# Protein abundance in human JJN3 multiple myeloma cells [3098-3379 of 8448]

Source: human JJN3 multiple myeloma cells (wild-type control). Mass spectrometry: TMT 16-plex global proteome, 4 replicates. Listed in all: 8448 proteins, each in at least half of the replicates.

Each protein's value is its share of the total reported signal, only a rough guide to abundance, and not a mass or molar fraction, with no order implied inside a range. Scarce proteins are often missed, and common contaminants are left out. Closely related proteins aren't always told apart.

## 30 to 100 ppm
Symbol	Protein id	Description
AACS	Q86V21	Acetoacetyl-CoA synthetase
AAR2	Q9Y312	Protein AAR2 homolog
AASDHPPT	Q9NRN7	L-aminoadipate-semialdehyde dehydrogenase-phosphopantetheinyl transferase
ABCC4	O15439	ATP-binding cassette sub-family C member 4
ACAP1	Q15027	Arf-GAP with coiled-coil, ANK repeat and PH domain-containing protein 1
ACBD5	Q5T8D3	Acyl-CoA-binding domain-containing protein 5
ACOT9	Q9Y305	Acyl-coenzyme A thioesterase 9, mitochondrial
ACSS1	Q9NUB1	Acetyl-coenzyme A synthetase 2-like, mitochondrial
ACTR1A	P61163	Alpha-centractin
AKR1B1	P15121	Aldo-keto reductase family 1 member B1
ALKBH5	Q6P6C2	RNA demethylase ALKBH5
AMPD3	Q01432	AMP deaminase 3
ANAPC7	Q9UJX3	Anaphase-promoting complex subunit 7
APIP	Q96GX9	Methylthioribulose-1-phosphate dehydratase
ARFGAP3	Q9NP61	ADP-ribosylation factor GTPase-activating protein 3
ARHGAP10	A1A4S6	Rho GTPase-activating protein 10
ARL6IP5	O75915	PRA1 family protein 3
ARL8A	Q96BM9	ADP-ribosylation factor-like protein 8A
ASL	P04424	Argininosuccinate lyase
ATE1	O95260	Arginyl-tRNA--protein transferase 1
ATF7IP	Q6VMQ6	Activating transcription factor 7-interacting protein 1
ATP11A	P98196	Phospholipid-transporting ATPase IH
ATP6V0A2	Q9Y487	V-type proton ATPase 116 kDa subunit a 2
ATPAF1	Q5TC12	ATP synthase mitochondrial F1 complex assembly factor 1
BABAM2	Q9NXR7	BRISC and BRCA1-A complex member 2
BIRC2	Q13490	Baculoviral IAP repeat-containing protein 2
BMI1	P35226	Polycomb complex protein BMI-1
BRD1	O95696	Bromodomain-containing protein 1
C2CD2L	O14523	Phospholipid transfer protein C2CD2L
CAPNS1	P04632	Calpain small subunit 1
CBX2	Q14781	Chromobox protein homolog 2
CCDC22	O60826	Coiled-coil domain-containing protein 22
CCDC43	Q96MW1	Coiled-coil domain-containing protein 43
CCDC88C	Q9P219	Protein Daple
CCNB1	P14635	G2/mitotic-specific cyclin-B1
CCPG1	Q9ULG6	Cell cycle progression protein 1
CD63	P08962	CD63 antigen
CDKN1B	P46527	Cyclin-dependent kinase inhibitor 1B
CENPE	Q02224	Centromere-associated protein E
CHCHD3	Q9NX63	MICOS complex subunit MIC19
CHMP2A	O43633	Charged multivesicular body protein 2a
CHPF2	Q9P2E5	Chondroitin sulfate glucuronyltransferase
CLSPN	Q9HAW4	Claspin
COPS6	Q7L5N1	COP9 signalosome complex subunit 6
COX6B1	P14854	Cytochrome c oxidase subunit 6B1
CRTC2	Q53ET0	CREB-regulated transcription coactivator 2
CTBP1	Q13363	C-terminal-binding protein 1
CTIF	O43310	CBP80/20-dependent translation initiation factor
CTU2	Q2VPK5	Cytoplasmic tRNA 2-thiolation protein 2
CUSTOS	Q96C57	Protein CUSTOS
CYB5A	P00167	Cytochrome b5
CYLD	Q9NQC7	Ubiquitin carboxyl-terminal hydrolase CYLD
DCXR	Q7Z4W1	L-xylulose reductase
DDX28	Q9NUL7	Probable ATP-dependent RNA helicase DDX28
DDX49	Q9Y6V7	Probable ATP-dependent RNA helicase DDX49
DDX55	Q8NHQ9	ATP-dependent RNA helicase DDX55
DEAF1	O75398	Deformed epidermal autoregulatory factor 1 homolog
DGCR8	Q8WYQ5	Microprocessor complex subunit DGCR8
DHX34	Q14147	Probable ATP-dependent RNA helicase DHX34
DIS3L	Q8TF46	DIS3-like exonuclease 1
DNAJC17	Q9NVM6	DnaJ homolog subfamily C member 17
DOCK4	Q8N1I0	Dedicator of cytokinesis protein 4
EDF1	O60869	Endothelial differentiation-related factor 1
EEFSEC	P57772	Selenocysteine-specific elongation factor
EFNB2	P52799	Ephrin-B2
EIF1	P41567	Eukaryotic translation initiation factor 1
EIF4E	P06730	Eukaryotic translation initiation factor 4E
ELL2	O00472	RNA polymerase II elongation factor ELL2
ELOVL1	Q9BW60	Very long chain fatty acid elongase 1
ELP2	Q6IA86	Elongator complex protein 2
EMC3	Q9P0I2	ER membrane protein complex subunit 3
EML2	O95834	Echinoderm microtubule-associated protein-like 2
ENPP4	Q9Y6X5	Bis(5'-adenosyl)-triphosphatase ENPP4
ENSA	O43768	Alpha-endosulfine
EPG5	Q9HCE0	Ectopic P granules protein 5 homolog
ESCO1	Q5FWF5	N-acetyltransferase ESCO1
EXOC3	O60645	Exocyst complex component 3
EXOSC9	Q06265	Exosome complex component RRP45
FAH	P16930	Fumarylacetoacetase
FAM107B	Q9H098	Protein FAM107B
FAM3C	Q92520	Protein FAM3C
FASTKD2	Q9NYY8	FAST kinase domain-containing protein 2, mitochondrial
FBXO7	Q9Y3I1	F-box only protein 7
FKBP2	P26885	Peptidyl-prolyl cis-trans isomerase FKBP2
FKBP3	Q00688	Peptidyl-prolyl cis-trans isomerase FKBP3
FXR2	P51116	RNA-binding protein FXR2
GABARAPL2	P60520	Gamma-aminobutyric acid receptor-associated protein-like 2
GET4	Q7L5D6	Golgi to ER traffic protein 4 homolog
GGA3	Q9NZ52	ADP-ribosylation factor-binding protein GGA3
GIGYF1	O75420	GRB10-interacting GYF protein 1
GIT1	Q9Y2X7	ARF GTPase-activating protein GIT1
GLB1L2	Q8IW92	Beta-galactosidase-1-like protein 2
GLYR1	Q49A26	Cytokine-like nuclear factor N-PAC
GMDS	O60547	GDP-mannose 4,6 dehydratase
GNAI2	P04899	Guanine nucleotide-binding protein G(i) subunit alpha-2
GOLM2	Q6P4E1	Protein GOLM2
GPX1	P07203	Glutathione peroxidase 1
GRPEL1	Q9HAV7	GrpE protein homolog 1, mitochondrial
GSTM1	P09488	Glutathione S-transferase Mu 1
H1-3	P16402	Histone H1.3
H6PD	O95479	GDH/6PGL endoplasmic bifunctional protein
HARS2	P49590	Histidine--tRNA ligase, mitochondrial
HDAC5	Q9UQL6	Histone deacetylase 5
HDAC7	Q8WUI4	Histone deacetylase 7
HIRA	P54198	Protein HIRA
HLA-DQA1	P01909	HLA class II histocompatibility antigen, DQ alpha 1 chain
HMG20A	Q9NP66	High mobility group protein 20A
HMGB3	O15347	High mobility group protein B3
HSH2D	Q96JZ2	Hematopoietic SH2 domain-containing protein
HSPB1	P04792	Heat shock protein beta-1
HYCC1	Q9BYI3	Hyccin
ICE2	Q659A1	Little elongation complex subunit 2
IGF2BP2	Q9Y6M1	Insulin-like growth factor 2 mRNA-binding protein 2
ILVBL	A1L0T0	2-hydroxyacyl-CoA lyase 2
IMP3	Q9NV31	U3 small nucleolar ribonucleoprotein protein IMP3
INPP4A	Q96PE3	Inositol polyphosphate-4-phosphatase type I A
IRAG2	Q12912	Inositol 1,4,5-triphosphate receptor associated 2
KAT7	O95251	Histone acetyltransferase KAT7
KHDC4	Q7Z7F0	KH homology domain-containing protein 4
KIAA0319L	Q8IZA0	Dyslexia-associated protein KIAA0319-like protein
KPNA1	P52294	Importin subunit alpha-5
LACTB2	Q53H82	Endoribonuclease LACTB2
LENG8	Q96PV6	Leukocyte receptor cluster member 8
LIMK2	P53671	LIM domain kinase 2
LPCAT4	Q643R3	Lysophospholipid acyltransferase LPCAT4
LRCH1	Q9Y2L9	Leucine-rich repeat and calponin homology domain-containing protein 1
LRPAP1	P30533	Alpha-2-macroglobulin receptor-associated protein
LRSAM1	Q6UWE0	E3 ubiquitin-protein ligase LRSAM1
LSM1	O15116	U6 snRNA-associated Sm-like protein LSm1
LSM14A	Q8ND56	Protein LSM14 homolog A
LSR	Q86X29	Lipolysis-stimulated lipoprotein receptor
MAN1B1	Q9UKM7	Endoplasmic reticulum mannosyl-oligosaccharide 1,2-alpha-mannosidase
MAPK8	P45983	Mitogen-activated protein kinase 8
MECP2	P51608	Methyl-CpG-binding protein 2
MEF2D	Q14814	Myocyte-specific enhancer factor 2D
MFF	Q9GZY8	Mitochondrial fission factor
MGAT1	P26572	Alpha-1,3-mannosyl-glycoprotein 2-beta-N-acetylglucosaminyltransferase
MICAL1	Q8TDZ2	[F-actin]-monooxygenase MICAL1
MIS18A	Q9NYP9	Protein Mis18-alpha
MRPL1	Q9BYD6	Large ribosomal subunit protein uL1m
MRPL16	Q9NX20	Large ribosomal subunit protein uL16m
MRPL38	Q96DV4	Large ribosomal subunit protein mL38
MRPL41	Q8IXM3	Large ribosomal subunit protein mL41
MRPS10	P82664	Small ribosomal subunit protein uS10m
MRPS18B	Q9Y676	Small ribosomal subunit protein mS40
MT1X	P80297	Metallothionein-1X
MTCH2	Q9Y6C9	Mitochondrial carrier homolog 2
MTHFD2	P13995	Bifunctional methylenetetrahydrofolate dehydrogenase/cyclohydrolase, mitochondrial
MTHFR	P42898	Methylenetetrahydrofolate reductase (NADPH)
NACC1	Q96RE7	Nucleus accumbens-associated protein 1
NAGA	P17050	Alpha-N-acetylgalactosaminidase
NCSTN	Q92542	Nicastrin
NDUFA13	Q9P0J0	NADH dehydrogenase [ubiquinone] 1 alpha subcomplex subunit 13
NDUFA7	O95182	NADH dehydrogenase [ubiquinone] 1 alpha subcomplex subunit 7
NEDD4L	Q96PU5	E3 ubiquitin-protein ligase NEDD4-like
NEK7	Q8TDX7	Serine/threonine-protein kinase Nek7
NGDN	Q8NEJ9	Neuroguidin
NGLY1	Q96IV0	Peptide-N(4)-(N-acetyl-beta-glucosaminyl)asparagine amidase
NMES1	Q9C002	Normal mucosa of esophagus-specific gene 1 protein
NMI	Q13287	N-myc-interactor
NRAS	P01111	GTPase NRas
NRBP1	Q9UHY1	Nuclear receptor-binding protein
NTMT1	Q9BV86	N-terminal Xaa-Pro-Lys N-methyltransferase 1
NTPCR	Q9BSD7	Cancer-related nucleoside-triphosphatase
NUDCD3	Q8IVD9	NudC domain-containing protein 3
NUDT1	P36639	Oxidized purine nucleoside triphosphate hydrolase
OSBPL9	Q96SU4	Oxysterol-binding protein-related protein 9
PACS1	Q6VY07	Phosphofurin acidic cluster sorting protein 1
PACSIN1	Q9BY11	Protein kinase C and casein kinase substrate in neurons protein 1
PEX3	P56589	Peroxisomal biogenesis factor 3
PGLS	O95336	6-phosphogluconolactonase
PGRMC1	O00264	Membrane-associated progesterone receptor component 1
PHF20L1	A8MW92	PHD finger protein 20-like protein 1
PHF8	Q9UPP1	Histone lysine demethylase PHF8
PIR	O00625	Pirin
PLCB3	Q01970	1-phosphatidylinositol 4,5-bisphosphate phosphodiesterase beta-3
PNO1	Q9NRX1	RNA-binding protein PNO1
POGLUT1	Q8NBL1	Protein O-glucosyltransferase 1
POGLUT2	Q6UW63	Protein O-glucosyltransferase 2
POLDIP2	Q9Y2S7	Polymerase delta-interacting protein 2
POU2F1	P14859	POU domain, class 2, transcription factor 1
PPIL2	Q13356	RING-type E3 ubiquitin-protein ligase PPIL2
PQBP1	O60828	Polyglutamine-binding protein 1
PRAG1	Q86YV5	Inactive tyrosine-protein kinase PRAG1
PRKCI	P41743	Protein kinase C iota type
PRKD3	O94806	Serine/threonine-protein kinase D3
PRORP	O15091	Mitochondrial ribonuclease P catalytic subunit
PRPF18	Q99633	Pre-mRNA-splicing factor 18
QTRT2	Q9H974	Queuine tRNA-ribosyltransferase accessory subunit 2
RABGEF1	Q9UJ41	Rab5 GDP/GTP exchange factor
RAD23A	P54725	UV excision repair protein RAD23 homolog A
RALA	P11233	Ras-related protein Ral-A
RALBP1	Q15311	RalA-binding protein 1
RANBP6	O60518	Ran-binding protein 6
RANBP9	Q96S59	Ran-binding protein 9
RASA1	P20936	Ras GTPase-activating protein 1
RBCK1	Q9BYM8	RanBP-type and C3HC4-type zinc finger-containing protein 1
REPS1	Q96D71	RalBP1-associated Eps domain-containing protein 1
RGS20	O76081	Regulator of G-protein signaling 20
RGS3	P49796	Regulator of G-protein signaling 3
RHBDF2	Q6PJF5	Inactive rhomboid protein 2
RHOT1	Q8IXI2	Mitochondrial Rho GTPase 1
RIDA	P52758	2-iminobutanoate/2-iminopropanoate deaminase
RLF	Q13129	Zinc finger protein Rlf
RMDN1	Q96DB5	Regulator of microtubule dynamics protein 1
RNASEH2B	Q5TBB1	Ribonuclease H2 subunit B
RNASEL	Q05823	2-5A-dependent ribonuclease
RNF113A	O15541	E3 ubiquitin-protein ligase RNF113A
RNF126	Q9BV68	E3 ubiquitin-protein ligase RNF126
RPA2	P15927	Replication protein A 32 kDa subunit
RPE	Q96AT9	Ribulose-phosphate 3-epimerase
RPL11	P62913	Large ribosomal subunit protein uL5
RPL19	P84098	Large ribosomal subunit protein eL19
RPL35A	P18077	Large ribosomal subunit protein eL33
RPP30	P78346	Ribonuclease P protein subunit p30
RPS20	P60866	Small ribosomal subunit protein uS10
RPS21	P63220	Small ribosomal subunit protein eS21
RPS28	P62857	Small ribosomal subunit protein eS28
RPS6KA5	O75582	Ribosomal protein S6 kinase alpha-5
RTEL1	Q9NZ71	Regulator of telomere elongation helicase 1
RTN4	Q9NQC3	Reticulon-4
SAAL1	Q96ER3	Protein SAAL1
SEC23A	Q15436	Protein transport protein Sec23A
SELENOS	Q9BQE4	Selenoprotein S
SH3PXD2A	Q5TCZ1	SH3 and PX domain-containing protein 2A
SHOC2	Q9UQ13	Leucine-rich repeat protein SHOC-2
SHPRH	Q149N8	E3 ubiquitin-protein ligase SHPRH
SIKE1	Q9BRV8	Suppressor of IKBKE 1
SIRT1	Q96EB6	NAD-dependent protein deacetylase sirtuin-1
SLC38A10	Q9HBR0	Solute carrier family 38 member 10
SNX8	Q9Y5X2	Sorting nexin-8
SRC	P12931	Proto-oncogene tyrosine-protein kinase Src
SRSF9	Q13242	Serine/arginine-rich splicing factor 9
SSH2	Q76I76	Protein phosphatase Slingshot homolog 2
SSR3	Q9UNL2	Translocon-associated protein subunit gamma
STAT6	P42226	Signal transducer and activator of transcription 6
STRIP1	Q5VSL9	Striatin-interacting protein 1
STRN3	Q13033	Striatin-3
TAF5	Q15542	Transcription initiation factor TFIID subunit 5
TBC1D9B	Q66K14	TBC1 domain family member 9B
TBCB	Q99426	Tubulin-folding cofactor B
TBL2	Q9Y4P3	Transducin beta-like protein 2
TDP1	Q9NUW8	Tyrosyl-DNA phosphodiesterase 1
TEX2	Q8IWB9	Testis-expressed protein 2
THAP12	O43422	52 kDa repressor of the inhibitor of the protein kinase
TLE3	Q04726	Transducin-like enhancer protein 3
TMED8	Q6PL24	Protein TMED8
TMEM131	Q92545	Transmembrane protein 131
TMEM161B	Q8NDZ6	Transmembrane protein 161B
TMEM43	Q9BTV4	Transmembrane protein 43
TMEM87A	Q8NBN3	Transmembrane protein 87A
TNIP1	Q15025	TNFAIP3-interacting protein 1
TNRC6A	Q8NDV7	Trinucleotide repeat-containing gene 6A protein
TOX4	O94842	TOX high mobility group box family member 4
TP53BP2	Q13625	Apoptosis-stimulating of p53 protein 2
TRIM32	Q13049	E3 ubiquitin-protein ligase TRIM32
TRIM4	Q9C037	E3 ubiquitin-protein ligase TRIM4
TRIM47	Q96LD4	E3 ubiquitin-protein ligase TRIM47
TRPM7	Q96QT4	Transient receptor potential cation channel subfamily M member 7
TTC13	Q8NBP0	Tetratricopeptide repeat protein 13
TUBB1	Q9H4B7	Tubulin beta-1 chain
TUBGCP5	Q96RT8	Gamma-tubulin complex component 5
UBAC2	Q8NBM4	Ubiquitin-associated domain-containing protein 2
UBXN4	Q92575	UBX domain-containing protein 4
UTP25	Q68CQ4	U3 small nucleolar RNA-associated protein 25 homolog
VARS2	Q5ST30	Valine--tRNA ligase, mitochondrial
VEZF1	Q14119	Vascular endothelial zinc finger 1
VRK3	Q8IV63	Serine/threonine-protein kinase VRK3
VTA1	Q9NP79	Vacuolar protein sorting-associated protein VTA1 homolog
WAC	Q9BTA9	WW domain-containing adapter protein with coiled-coil
WASH3P/WASH2P/WASHC1/…	C4AMC7	Putative WAS protein family homolog 3
WBP4	O75554	WW domain-binding protein 4
XPO6	Q96QU8	Exportin-6
YTHDC1	Q96MU7	YTH domain-containing protein 1
ZBTB21	Q9ULJ3	Zinc finger and BTB domain-containing protein 21
ZCCHC9	Q8N567	Zinc finger CCHC domain-containing protein 9
ZFP36L2	P47974	mRNA decay activator protein ZFP36L2
ZMYND11	Q15326	Zinc finger MYND domain-containing protein 11
ZNF48	Q96MX3	Zinc finger protein 48
ZNF512	Q96ME7	Zinc finger protein 512
ZNF644	Q9H582	Zinc finger protein 644
ZNF654	Q8IZM8	Zinc finger protein 654